# Zea mays P30755, Histone H2B.1

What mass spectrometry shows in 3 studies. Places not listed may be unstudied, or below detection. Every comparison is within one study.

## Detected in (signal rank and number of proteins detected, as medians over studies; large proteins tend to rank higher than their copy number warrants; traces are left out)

leaf	no. 97 of 1500 (1 study)
embryo	no. 490 of 1700 (1 study)
callus	no. 880 of 1400 (1 study)
root	no. 2700 of 5200 (1 study)

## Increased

PEG osmotic stress vs control in sensitive line, in leaves of popcorn maize seedlings of the osmotic-sensitive inbred line 1877-3: 4× (n=3)
drought (40% field capacity) vs ambient moisture (80% field capacity), both with autoclaved inoculum, in roots of greenhouse-grown maize plants inoculated with Andropogon virginicus soil rhizobiota: 1.8× (n=3)
live vs autoclaved Andropogon inoculum, both under ambient moisture, in roots of greenhouse-grown maize plants inoculated with Andropogon virginicus soil rhizobiota: 1.9× (n=3)